Ixodes ricinus V5HRF9 (Putative camp-regulated phosphoprotein 19)

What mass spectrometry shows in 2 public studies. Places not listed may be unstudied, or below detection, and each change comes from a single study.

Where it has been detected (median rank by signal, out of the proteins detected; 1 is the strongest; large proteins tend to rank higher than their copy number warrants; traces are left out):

• midgut | no. 270 of 430 (1 study)

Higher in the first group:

• 3 days of feeding vs unfed [midgut of adult female Ixodes ricinus ticks]: quantified only in 3 days fed (n=3)
• 11 days after detachment vs unfed [midgut of adult female Ixodes ricinus ticks]: quantified only in 11 days after detach (n=3)